# CHLRE_12g554100v5, Uncharacterized protein, Chlamydomonas reinhardtii

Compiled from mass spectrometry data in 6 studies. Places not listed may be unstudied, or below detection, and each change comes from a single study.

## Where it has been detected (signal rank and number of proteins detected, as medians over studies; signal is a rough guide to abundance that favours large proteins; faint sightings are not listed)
  cultured cells	rank 1700 of 3600 (4 studies, 1200 to 5800)

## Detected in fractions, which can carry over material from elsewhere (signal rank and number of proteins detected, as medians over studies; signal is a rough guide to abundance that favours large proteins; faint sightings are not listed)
  culture medium	rank 19 of 450 (1 study)
  cultured cells, extracellular vesicles	rank 200 of 1400 (1 study)